Membrane-associated guanylate kinase, WW and PDZ domain-containing 1b (magi1b), Danio rerio

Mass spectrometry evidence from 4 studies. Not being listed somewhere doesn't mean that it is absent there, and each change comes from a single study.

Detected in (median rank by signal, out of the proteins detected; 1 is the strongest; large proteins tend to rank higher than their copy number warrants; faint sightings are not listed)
* larval trunk | rank 1500 of 5700 (1 study)
* larva | rank 2500 of 6000 (1 study)
* embryo | rank 3500 of 5700 (2 studies, 2400 to 4600)